Gadd45gip1 Large ribosomal subunit protein mL64 in Rattus norvegicus

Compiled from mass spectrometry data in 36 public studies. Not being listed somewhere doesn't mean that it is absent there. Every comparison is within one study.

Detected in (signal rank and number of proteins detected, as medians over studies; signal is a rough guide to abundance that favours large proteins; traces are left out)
• cardiomyocytes — rank 1800 of 4000 (1 study)
• atrial cardiomyocytes — rank 2000 of 4400 (1 study)
• heart left ventricle — rank 1800 of 3300 (4 studies, 910 to 2100)
• heart primordium — rank 2800 of 7200 (1 study)
• primitive heart tube — rank 2800 of 7100 (1 study)
• heart — rank 2200 of 4200 (9 studies, middle half 1200 to 2700)
• INS-1 cells — rank 2500 of 5000 (1 study)
• INS-1E cells — rank 2800 of 6300 (2 studies, 1600 to 3900)
• left ventricle — rank 2800 of 5400 (1 study)
• right ventricle — rank 2900 of 5300 (1 study)
• kidney — rank 3100 of 6200 (4 studies, 1800 to 3800)
• spinal cord — rank 3200 of 6200 (3 studies, 3000 to 3300)
• neurointermediate lobe of pituitary — rank 3500 of 7400 (2 studies, 2900 to 4200)
• kidney tubules — rank 3300 of 5900 (1 study)
• cultured neuronal cells — rank 3500 of 6300 (1 study)
• liver — rank 3000 of 4600 (3 studies, 1700 to 3600)
• frontal cortex — rank 3200 of 4800 (1 study)
• left atrium — rank 3600 of 5600 (1 study)
• right atrium — rank 3800 of 5700 (1 study)
• bone marrow mesenchymal stromal cells — rank 4400 of 7300 (1 study)
• hippocampus — rank 5200 of 8500 (2 studies, 5100 to 5200)

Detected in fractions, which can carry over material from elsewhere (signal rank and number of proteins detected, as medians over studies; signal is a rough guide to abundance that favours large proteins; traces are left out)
• liver, microsomes — rank 1200 of 5400 (1 study)
• INS-1E cells, membranes — rank 2000 of 9300 (1 study)

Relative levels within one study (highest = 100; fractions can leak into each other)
• fractions of INS-1E cells: membranes 100, whole 37, nucleus 22

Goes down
• Tbx18 transduction vs GFP transduction, in neonatal rat ventricular myocytes in culture: 1.5× (n=5)

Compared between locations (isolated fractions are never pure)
• membrane fraction vs total lysate, in Rattus norvegicus INS-1E cells: 2.2× higher (n=3)
• nucleus vs total lysate, in Rattus norvegicus INS-1E cells: 1.8× lower (n=3)
• left atrium vs left ventricle, in heart tissue of rats: 1.9× lower (n=3)
• skeletal muscle vs heart, in Rattus norvegicus: 2.4× lower (n=8, technical repeats)